== Gallus gallus PGGT1B – Geranylgeranyl transferase type I subunit beta ==

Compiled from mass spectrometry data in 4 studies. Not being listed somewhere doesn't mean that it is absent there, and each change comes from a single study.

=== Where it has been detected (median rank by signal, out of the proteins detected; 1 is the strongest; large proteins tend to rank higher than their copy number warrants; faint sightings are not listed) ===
- bursa of Fabricius (Gallus gallus with Reticuloendotheliosis virus) [rank 2300 of 5600 (1 study)]
- midbrain [rank 2500 of 5800 (1 study)]
- liver [rank 3100 of 5300 (1 study)]
- chondrogenic micromass culture [rank 3700 of 5900 (1 study)]